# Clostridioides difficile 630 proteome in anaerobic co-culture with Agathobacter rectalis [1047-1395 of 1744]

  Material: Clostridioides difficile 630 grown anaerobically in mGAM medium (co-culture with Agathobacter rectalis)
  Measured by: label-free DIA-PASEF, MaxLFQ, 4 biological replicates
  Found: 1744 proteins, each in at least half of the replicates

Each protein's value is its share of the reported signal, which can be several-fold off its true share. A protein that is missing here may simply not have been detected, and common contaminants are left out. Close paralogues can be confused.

  CD630_11480 (Penicillin-binding protein with a N-terminal TonB-box) | 110 ppm
  CD630_23250 (PTS system, fructose/mannitol family IIC component) | 110 ppm
  ftsH1 (ATP-dependent zinc metalloprotease FtsH) | 110 ppm
  aroF1 (3-deoxy-D-arabino-heptulosonate 7-phosphate synthase) | 110 ppm
  CD630_28320 (Cation efflux protein) | 110 ppm
  dnaI (Helicase loader ATPase, dnaI) | 110 ppm
  CD630_04020 (Transcriptional regulator, sigma-54-dependent) | 110 ppm
  mcsA (Activator of protein kinase McsB) | 110 ppm
  moaA (GTP 3',8-cyclase) | 110 ppm
  CD630_28480 (Polymer-forming cytoskeletal) | 110 ppm
  CD630_33540 (tRNA-binding protein) | 110 ppm
  atpB (V-type ATP synthase beta chain) | 110 ppm
  CD630_29500 (Transcriptional regulator, HTH-type) | 110 ppm
  CD630_34480 (Ketose-bisphophate aldolase class II putative tagatose-bisphosphate aldolase GatY) | 110 ppm
  pth (Peptidyl-tRNA hydrolase) | 110 ppm
  CD630_06710 (Enzyme, glyoxalase family) | 110 ppm
  CD630_32690 (Oligopeptidase F) | 110 ppm
  acoA (Acetoin dehydrogenase E1 component (TPP-dependent alpha subunit)) | 110 ppm
  CD630_03440 (Beta-lactamase-like protein) | 110 ppm
  CD630_33480 (MBL fold metallo-hydrolase) | 110 ppm
  CD630_23450 (Transcriptional regulator, LysR family) | 110 ppm
  hisA (1-(5-phosphoribosyl)-5-[(5-phosphoribosylamino)methylideneamino] imidazole-4-carboxamide isomerase) | 100 ppm
  CD630_21100 (Transaldolase C-like) | 100 ppm
  hemC (Porphobilinogen deaminase) | 100 ppm
  opuCC (ABC-type transport system, glycine betaine/carnitine/choline permease) | 100 ppm
  CD630_34490 (Phosphosugar isomerase putative tagatose-6-phosphate ketose/aldose isomerase AgaS) | 100 ppm
  CD630_18410 (Two-component sensor histidine kinase) | 100 ppm
  CD630_11310 (Solute-binding lipoprotein) | 100 ppm
  nnrD (Bifunctional NAD(P)H-hydrate repair enzyme) | 100 ppm
  secE (Protein translocase subunit SecE) | 100 ppm
  CD630_13110 (Rna-binding protein) | 100 ppm
  CD630_02740 (Iron-containing alcohol dehydrogenase) | 100 ppm
  CD630_01490 (tRNA threonylcarbamoyladenosine biosynthesis protein TsaE) | 100 ppm
  oppA (ABC-type transport system, oligopeptide-family extracellular solute-binding protein) | 100 ppm
  CD630_34550 (Carboxy-terminal protease) | 100 ppm
  msrAB (Multifunctional fusion protein) | 100 ppm
  CD630_13400 (Galactose-1-phosphate uridylyltransferase) | 100 ppm
  flgE (Flagellar hook protein FlgE) | 100 ppm
  CD630_15270 (ABC-type transport system, permease) | 100 ppm
  CD630_13600 (Transcriptional regulator, Phage-type) | 100 ppm
  CD630_32500 (DUF4364 family protein) | 100 ppm
  cwp7 (Cell wall binding protein cwp7) | 100 ppm
  ilvD (Dihydroxy-acid dehydratase) | 100 ppm
  CD630_23660 (Uncharacterized protein) | 100 ppm
  scoC (HPr kinase/phosphorylase) | 100 ppm
  rpe (Ribulose-phosphate 3-epimerase) | 100 ppm
  cbiD (Cobalt-precorrin-5B C(1)-methyltransferase) | 100 ppm
  CD630_05230 (Transcriptional regulator) | 100 ppm
  CD630_08310 (ATP-dependent RNA helicase) | 100 ppm
  bioB1 (Biotin synthase) | 100 ppm
  CD630_20580 (DUF2140 family protein) | 100 ppm
  CD630_16170 (Transcriptional regulator, GntR family) | 100 ppm
  CD630_23870 (L-lactate oxidase) | 100 ppm
  CD630_35940 (Putative nitroreductase TM1586 domain-containing protein) | 100 ppm
  metN (Methionine import ATP-binding protein MetN) | 100 ppm
  CD630_15100 (LUD domain-containing protein) | 100 ppm
  CD630_02100 (Hydrolase, HAD superfamily, subfamily IA) | 99 ppm
  CD630_19790 (ABC-type transport system, extracellular solute-binding protein) | 99 ppm
  CD630_24040 (DNA topoisomerase) | 99 ppm
  CD630_17080 (Rela/spot domain protein) | 99 ppm
  CD630_28330 (P-type Ca(2+) transporter) | 99 ppm
  CD630_28460 (DUF4004 family protein) | 99 ppm
  cwp66 (Cell surface protein cwp66) | 99 ppm
  prdR (Transcriptional regulator, sigma-54-dependent) | 98 ppm
  CD630_34770 (dCMP deaminase) | 97 ppm
  CD630_18830 (Transcriptional regulator, AraC family) | 97 ppm
  CD630_26260 (UPF0210 protein CD630_26260) | 97 ppm
  cwp6 (N-acetylmuramoyl-L-alanine amidase,autolysin cwp6) | 97 ppm
  cwp18 (Cell wall-binding protein cwp18) | 97 ppm
  CD630_21290 (Zinc metalloprotease) | 97 ppm
  CD630_02270 (DUF327 family protein) | 97 ppm
  CD630_00080 (DUF948 domain-containing protein) | 97 ppm
  hydN1 (Oxidoreductase, Fe-S subunit) | 96 ppm
  miaA (tRNA dimethylallyltransferase) | 96 ppm
  cwp11 (Cell wall binding protein cwp11) | 96 ppm
  bglF4 (PTS system, beta-glucoside-specific IIABC component, bglF4) | 96 ppm
  CD630_17930 (Oxidoreductase) | 96 ppm
  CD630_04900 (Sugar-phosphate dehydrogenase) | 96 ppm
  CD630_13350 (Transcriptional regulator, MarR family) | 95 ppm
  CD630_27110 (Transcriptional regulator, LysR family) | 95 ppm
  CD630_22040 (Esterase) | 94 ppm
  CD630_02900 (L-2-amino-thiazoline-4-carboxylic acid hydrolase) | 94 ppm
  dnaX (DNA-directed DNA polymerase) | 94 ppm
  folE (GTP cyclohydrolase 1) | 94 ppm
  CD630_05101 (Conjugative transposon protein Tn5397,CTn3-Orf8) | 94 ppm
  CD630_07170 (Bifunctional carbon monoxide dehydrogenase/acetyl-CoA synthase, accessory protein) | 94 ppm
  CD630_21780 (Oxidoreductase, Fe-S subunit) | 94 ppm
  CD630_11690 (Transcriptional regulator, GntR family) | 93 ppm
  bglG3 (Transcription antiterminator, PTS operon regulator, bglG3) | 93 ppm
  minE (Cell division topological specificity factor) | 93 ppm
  CD630_27240 (Polysaccharide deacetylase) | 93 ppm
  nth (Endonuclease III) | 93 ppm
  CD630_20170 (Transcriptional regulator, HTH-type) | 93 ppm
  CD630_13020 (MazG-like pyrophosphohydrolase) | 93 ppm
  dnaQ (DNA polymerase III, epsilon subunit) | 93 ppm
  aroC (Chorismate synthase) | 93 ppm
  CD630_28470 (Polymer-forming cytoskeletal) | 93 ppm
  CD630_17150 (Molybdenum cofactor sulfurase) | 93 ppm
  CD630_12170 (Glucosyl-3-phosphoglycerate synthase) | 92 ppm
  rsmH (Ribosomal RNA small subunit methyltransferase H) | 92 ppm
  CD630_20610 (LUD domain-containing protein) | 91 ppm
  CD630_10370 (Uncharacterized protein) | 91 ppm
  CD630_35050 (Twitching motility protein PilT) | 91 ppm
  CD630_22480 (VWA containing CoxE family protein) | 91 ppm
  CD630_35510 (Arginine decarboxylase) | 91 ppm
  panB (3-methyl-2-oxobutanoate hydroxymethyltransferase) | 90 ppm
  CD630_09960 (SpoOJ/ParA/ParB/repB family protein) | 90 ppm
  CD630_23980 (2-thiocytidine tRNA biosynthesis protein TtcA) | 90 ppm
  CD630_24490 (Ribosomal RNA small subunit methyltransferase E) | 90 ppm
  pepA (Probable cytosol aminopeptidase) | 90 ppm
  CD630_07500 (ABC-type transport system, aminoacid-family extracellular solute-binding protein) | 89 ppm
  CD630_13970 (TsaA-like domain-containing protein) | 89 ppm
  moeA (Molybdopterin molybdenumtransferase) | 89 ppm
  CD630_21060 (ATP-dependent RNA helicase) | 89 ppm
  pheA (Bifunctional chorismate mutase/prephenate dehydratase) | 89 ppm
  CD630_16120 (Amidohydrolase) | 88 ppm
  CD630_33650 (Diguanylate kinase signaling protein) | 88 ppm
  exoA (Exodeoxyribonuclease) | 88 ppm
  CD630_34580 (Membrane protein) | 88 ppm
  flgK (Flagellar hook-associated protein 1) | 88 ppm
  CD630_15040 (ABC-type transport system, multidrug-family ATP-binding protein) | 88 ppm
  CD630_10440 (Membrane protein) | 88 ppm
  cysM (cysteine synthase) | 88 ppm
  CD630_10750 (Membrane complex biogenesis protein, btpa family) | 88 ppm
  CD630_01500 (Peptidase, M22 family) | 87 ppm
  CD630_04920 (PTS system, mannose/fructose/sorbose IIB component) | 87 ppm
  CD630_26840 (Flavodoxin-related protein) | 87 ppm
  dnaC (Replicative DNA helicase) | 87 ppm
  mrdB (Rod shape-determining protein MrdB) | 87 ppm
  CD630_13780 (Transcriptional regulator, Phage-type) | 86 ppm
  gapN (Glyceraldehyde-3-phosphate dehydrogenase (NADP(+)) (GADPH)) | 86 ppm
  cwp29 (Cell surface protein cwp29) | 86 ppm
  rsgA (Small ribosomal subunit biogenesis GTPase RsgA) | 86 ppm
  CD630_24830 (FAD:protein FMN transferase) | 86 ppm
  glgB (1,4-alpha-glucan branching enzyme) | 85 ppm
  CD630_26600 (Peptidase, M16 family) | 85 ppm
  CD630_33110 (DUF3783 domain-containing protein) | 85 ppm
  treR (Transcriptional regulator, GntR family) | 85 ppm
  CD630_25100 (PTS system, glucose-like IIBC component) | 85 ppm
  CD630_21150 (Copper-exporting P-type ATPase) | 85 ppm
  add (Adenosine deaminase) | 85 ppm
  CD630_07480 (Diguanylate kinase signaling protein) | 84 ppm
  CD630_04360 (Recombinase Tn1549-like, CTn2-Orf34) | 84 ppm
  CD630_09870 (Phosphatase/hydrolase) | 84 ppm
  dnaG (DNA primase) | 84 ppm
  rnz (Ribonuclease Z) | 84 ppm
  hemZ (Coproporphyrinogen III oxidase) | 84 ppm
  cbiO (ABC transporter ATP-binding protein) | 84 ppm
  CD630_15280 (ABC-type transport system, ATP-binding protein) | 83 ppm
  CD630_14010 (Isochorismatase) | 83 ppm
  CD630_27640 (Hydrolase, HAD superfamily, IIB subfamily) | 83 ppm
  CD630_11350 (SH3-domain protein) | 83 ppm
  CD630_03100 (Uncharacterized protein) | 82 ppm
  celB (Permease IIC component) | 82 ppm
  CD630_20490 (rRNA methylase) | 82 ppm
  CD630_31210 (Ferredoxin) | 82 ppm
  CD630_03130 (K/Mg/Cd/Cu/Zn/Na/Ca/Na/H-transporting P-type ATPase) | 82 ppm
  garR (Tartronate semialdehyde reductase) | 82 ppm
  hpdC (4-hydroxyphenylacetate decarboxylase small subunit) | 81 ppm
  hemE (Uroporphyrinogen decarboxylase (URO-D)) | 81 ppm
  CD630_36020 (ATPase) | 81 ppm
  prdE (Proline reductase PrdE) | 81 ppm
  flgG (Flagellar basal body rod protein FlgG) | 81 ppm
  CD630_25830 (DUF116 domain-containing protein) | 80 ppm
  recR (Recombination protein RecR) | 80 ppm
  glgP (Alpha-1,4 glucan phosphorylase) | 80 ppm
  CD630_11700 (Uncharacterized protein) | 80 ppm
  CD630_29810 (CRISPR-associated protein, CXXC-CXXC) | 80 ppm
  CD630_00560 (Ribonuclease) | 80 ppm
  CD630_24870 (PTS system, fructose-like IIB component) | 80 ppm
  recN (DNA repair protein RecN) | 80 ppm
  cobD (Threonine-phosphate decarboxylase (L-threonine-O-3-phosphate decarboxylase), CobD/CbiB family) | 80 ppm
  CD630_13920 (Endoribonuclease) | 79 ppm
  CD630_32650 (Stage 0 sporulation protein A homolog) | 79 ppm
  CD630_13860 (Allophanate hydrolase subunit 1) | 79 ppm
  CD630_24360 (Magnesium transporter MgtE) | 79 ppm
  tagABC (PTS system, tagatose-specific IIABC component) | 79 ppm
  ecfA1 (Energy-coupling factor transporter ATP-binding protein EcfA1) | 79 ppm
  CD630_09750 (Phage protein) | 79 ppm
  CD630_21730 (Peptidase, M20D family) | 78 ppm
  CD630_06370 (Acetyltransferase) | 78 ppm
  CD630_00120 (Small-molecule-binding protein) | 78 ppm
  CD630_29610 (Uncharacterized protein) | 78 ppm
  CD630_07760 (Transcriptional regulator, LacI family) | 78 ppm
  licC (CTP:phosphocholine cytidylyltransferase) | 78 ppm
  CD630_08130 (PTS system, IIB component) | 78 ppm
  CD630_25280 (Uncharacterized protein) | 78 ppm
  speE (Polyamine aminopropyltransferase) | 78 ppm
  CD630_28170 (ABC-type transport system, multidrug-family ATP-binding/permease protein) | 78 ppm
  CD630_18600 (Conjugative transposon protein DUF1016 family, Tn1549-like, CTn5-Orf18) | 78 ppm
  CD630_24520 (CRISPR-associated protein) | 78 ppm
  CD630_12490 (Radical SAM-superfamily protein) | 77 ppm
  CD630_36040 (Nad dependent epimerase/dehydratase family protein) | 77 ppm
  CD630_27220 (Stage 0 sporulation protein A homolog) | 77 ppm
  CD630_27030 (Pentapeptide repeat-containing protein) | 77 ppm
  rnmV (Ribonuclease M5) | 77 ppm
  CD630_30050 (Transcriptional regulator, IclR family) | 77 ppm
  trmR (tRNA 5-hydroxyuridine methyltransferase) | 77 ppm
  CD630_12760 (Replication-associated recombination protein a rara) | 76 ppm
  CD630_32890 (Uncharacterized protein) | 76 ppm
  glpK1 (glycerol kinase) | 76 ppm
  recJ (Single-stranded-DNA-specific exonuclease RecJ) | 76 ppm
  nrdF (Ribonucleoside-diphosphate reductase subunit beta) | 76 ppm
  CD630_08300 (Membrane protein) | 76 ppm
  CD630_14140 (Oxidoreductase, Fe-S subunit) | 76 ppm
  CD630_17340 (Vitamin B12 dependent methionine synthase, activation domain) | 76 ppm
  CD630_14420 (MORN repeat-containing protein) | 76 ppm
  CD630_08100 (Flavodoxin/nitric oxide synthase) | 76 ppm
  pabA (Para-aminobenzoate/anthranilate synthase glutamine amidotransferase component II) | 76 ppm
  CD630_15680 (Spermatogenesis-associated protein 20-like TRX domain-containing protein) | 76 ppm
  cbiE (Cobalt-precorrin-6Y C(5)-methyltransferase (Cobalt-precorrin-6 methyltransferase) (Cobalt-precorrin-6Y methylase)) | 75 ppm
  birA (Bifunctional ligase/repressor BirA) | 75 ppm
  sepF (Cell division protein SepF) | 75 ppm
  CD630_16740 (NADPH-dependent FMN reductase) | 75 ppm
  CD630_11300 (Lytic transglycosylase-like protein) | 75 ppm
  pflA (Pyruvate formate-lyase-activating enzyme) | 75 ppm
  spoIIAA (Anti-sigma F factor antagonist) | 75 ppm
  CD630_18660 (Conjugative transposon protein tn1549-like, CTn5-Orf25) | 74 ppm
  CD630_17830 (histidine kinase) | 74 ppm
  CD630_07810 (Penicillin-binding protein 1A) | 74 ppm
  cwp27 (Cell wall binding protein cwp27) | 73 ppm
  addB (ATP-dependent helicase/deoxyribonuclease subunit B) | 73 ppm
  CD630_10070 (Putative zinc ribbon domain-containing protein) | 73 ppm
  CD630_10690 (Histidinol-phosphatase) | 73 ppm
  nrdR (Transcriptional repressor NrdR) | 73 ppm
  CD630_09570 (Phage lipoprotein) | 73 ppm
  CD630_01110 (Exported protein) | 73 ppm
  dpaL1 (Diaminopropionate ammonia-lyase) | 72 ppm
  CD630_03090 (phosphoserine phosphatase) | 72 ppm
  CD630_16860 (Transcriptional regulator, repressor-like) | 72 ppm
  CD630_02080 (PTS system, fructose-like IIB component) | 72 ppm
  CD630_30400 (DUF4116 domain-containing protein) | 72 ppm
  CD630_15760 (Esterase, SGNH hydrolase-type) | 72 ppm
  CD630_35120 (Type IV pilus transporter system,ATP-binding) | 71 ppm
  infA (Translation initiation factor IF-1) | 71 ppm
  CD630_24070 (Multidrug efflux pump) | 71 ppm
  CD630_36410 (Oxo-acid lyase) | 70 ppm
  rsmB (16S rRNA (cytosine(967)-C(5))-methyltransferase) | 70 ppm
  CD630_23590 (Hydrolase, HAD superfamily, subfamily IIB) | 70 ppm
  CD630_24880 (PTS system, fructose-like IIA component) | 70 ppm
  grdX (Glycine reductase complex component) | 70 ppm
  trmB (tRNA (guanine-N(7)-)-methyltransferase) | 70 ppm
  CD630_12580 (Ribosome biogenesis GTPase A) | 70 ppm
  CD630_10790 (Transcriptional regulator, LysR family) | 70 ppm
  CD630_02870 (PTS system, mannose/fructose/sorbose IIB component) | 69 ppm
  fliL (Flagellar protein FliL) | 69 ppm
  CD630_35701 (Uncharacterized protein) | 69 ppm
  CD630_15070 (Thioredoxin) | 69 ppm
  bglA5 (6-phospho-beta-glucosidase, bglA5) | 68 ppm
  CD630_09050 (Phage protein) | 68 ppm
  CD630_21140 (Stage 0 sporulation protein A homolog) | 68 ppm
  CD630_35830 (Transcriptional regulator, MerR family) | 68 ppm
  CD630_10020 (Cys-tRNA(Pro)/Cys-tRNA(Cys) deacylase) | 68 ppm
  mltG (Endolytic murein transglycosylase) | 67 ppm
  nadB (L-aspartate oxidase) | 67 ppm
  CD630_31530 (Transcriptional regulator, Phage-type) | 67 ppm
  CD630_17810 (Lipoprotein) | 67 ppm
  CD630_02670 (Flagellar protein) | 66 ppm
  fliI (ATP synthase subunit beta FliI) | 66 ppm
  mapA (Maltose phosphorylase/glycosyl hydrolase/vacuolar acid trehalase) | 66 ppm
  cwp84 (Cell surface protein cwp84) | 65 ppm
  CD630_36220 (Alkylphosphonate utilization protein) | 65 ppm
  CD630_30440 (Transcriptional regulator, RpiR family) | 65 ppm
  CD630_29720 (Uncharacterized protein) | 65 ppm
  CD630_29650 (Signaling protein) | 65 ppm
  cheY (Stage 0 sporulation protein A homolog) | 65 ppm
  CD630_07470 (Lipoprotein) | 65 ppm
  sbcD (Nuclease SbcCD subunit D) | 65 ppm
  scrR (Transcriptional regulator, LacI family) | 65 ppm
  CD630_21270 (Exported protein) | 65 ppm
  CD630_16880 (Stage 0 sporulation protein A homolog) | 65 ppm
  CD630_01950 (NCAIR-mutase (PurE)-related protein) | 64 ppm
  hisH (Imidazole glycerol phosphate synthase subunit HisH) | 64 ppm
  CD630_28140 (Transcriptional regulator, GntR family) | 64 ppm
  CD630_32120 (Methyltransferase domain-containing protein) | 64 ppm
  dacA (Diadenylate cyclase) | 64 ppm
  nagB (Glucosamine-6-phosphate deaminase) | 64 ppm
  CD630_22390 (Na+/solute symporter, SSS family) | 64 ppm
  CD630_32200 (Methyltransferase) | 64 ppm
  smpB (SsrA-binding protein) | 63 ppm
  CD630_26490 (Division initiation protein) | 63 ppm
  CD630_28790 (Uncharacterized protein) | 63 ppm
  CD630_31880 (Uncharacterized protein) | 63 ppm
  CD630_27900 (LmbE-like deacetylase) | 63 ppm
  CD630_20240 (ABC-type transport system, multidrug-family ATP-binding protein) | 63 ppm
  racX (Aspartate racemase RacX) | 63 ppm
  nagA (N-acetylglucosamine-6-phosphate deacetylase) | 63 ppm
  CD630_26630 (Signaling protein) | 62 ppm
  CD630_36250 (Signaling protein) | 62 ppm
  CD630_24740 (DNA polymerase III subunit delta) | 62 ppm
  CD630_27180 (Peptidase C60B, sortase B) | 62 ppm
  CD630_30130 (PTS system, mannose-specfic IIC component) | 62 ppm
  aroA (3-phosphoshikimate 1-carboxyvinyltransferase) | 62 ppm
  stp (Phosphatase, 2C family) | 62 ppm
  truA1 (tRNA pseudouridine synthase A) | 61 ppm
  CD630_01990 (Membrane-associated nucleotidase) | 61 ppm
  CD630_04220 (Conjugative transposon protein Tn1549-like, CTn2-Orf17) | 61 ppm
  hisD (Histidinol dehydrogenase) | 61 ppm
  ruvB (Holliday junction branch migration complex subunit RuvB) | 61 ppm
  xynA (PTS system, xyloside-specific IIA component) | 61 ppm
  CD630_33210 (DUF3786 domain-containing protein) | 61 ppm
  CD630_06980 (tRNA/rRNA methyltransferase, SpoU) | 61 ppm
  CD630_05530 (RNA methyltransferase) | 61 ppm
  rnc (Ribonuclease 3) | 61 ppm
  CD630_30720 (DUF523 domain-containing protein) | 60 ppm
  treA (Trehalose-6-phosphate hydrolase) | 60 ppm
  CD630_34500 (Oxidoreductase with NAD(P)-binding Rossmann-fold domain) | 60 ppm
  CD630_05200 (histidine kinase) | 60 ppm
  pyrD2 (Dihydroorotate dehydrogenase B (NAD(+)), catalytic subunit) | 60 ppm
  CD630_17360 (Transcriptional regulator, HTH-type) | 60 ppm
  CD630_11260 (Transcriptional regulator, AraC family) | 59 ppm
  CD630_07210 (Methylene-tetrahydrofolate reductase C-terminal-like domain-containing protein) | 59 ppm
  hemN (Heme chaperone HemW) | 59 ppm
  CD630_05470 (Transcriptional regulator, beta-lactams repressor) | 59 ppm
  CD630_23930 (Penicillin-binding protein 1A) | 59 ppm
  CD630_07070 (Diguanylate kinase signaling protein) | 59 ppm
  CD630_00420 (PTS system, galactitol-specific IIB component) | 59 ppm
  CD630_19630 (Methyltransferase) | 59 ppm
  CD630_24550 (CRISPR-associated protein) | 59 ppm
  CD630_16460 (Peptidase, M19 family) | 59 ppm
  CD630_07520 (ABC-type transport system, aminoacid-family ATP-binding protein) | 58 ppm
  CD630_09980 (Iron-sulfur protein) | 58 ppm
  CD630_20870 (Xanthine dehydrogenase) | 58 ppm
  ppnK (NAD kinase) | 58 ppm
  prfB (Peptide chain release factor 2) | 57 ppm
  flgM (Negative regulator of flagellin synthesis) | 57 ppm
  lipM (Octanoyltransferase LipM) | 57 ppm
  CD630_34520 (Transcriptional regulator, GntR family) | 57 ppm
  CD630_25560 (PTS system, fructose/mannitol-family IIAB component) | 57 ppm
  rlmH (Ribosomal RNA large subunit methyltransferase H) | 57 ppm
  CD630_07050 (Hydrolase, NUDIX family) | 56 ppm
  metF (Methylenetetrahydrofolate reductase) | 56 ppm
  CD630_14250 (Magnesium transporter) | 56 ppm
  CD630_20760 (Chromosome segregation protein) | 56 ppm
  CD630_05210 (Stage 0 sporulation protein A homolog) | 56 ppm
  CD630_07120 (Uncharacterized protein) | 56 ppm
  fliH (Flagellar assembly protein FliH) | 56 ppm
  CD630_25400 (Coenzyme A disulfide reductase) | 56 ppm
  CD630_31563 (DUF3791 domain-containing protein) | 55 ppm
  CD630_14190 (Diguanylate kinase signaling protein) | 55 ppm
  CD630_19801 (Thiamine-binding protein domain-containing protein) | 55 ppm
  CD630_26980 (Membrane protein) | 55 ppm
  cwp19 (Cell surface protein cwp19) | 55 ppm
  cheR (protein-glutamate O-methyltransferase) | 55 ppm
  CD630_03370 (ABC-type transport system, permease) | 55 ppm
  CD630_00460 (Lipoate-protein ligase) | 55 ppm
  CD630_19670 (Kinase) | 54 ppm
  CD630_21330 (Uncharacterized protein) | 54 ppm
  CD630_30710 (Glycosyl hydrolase) | 54 ppm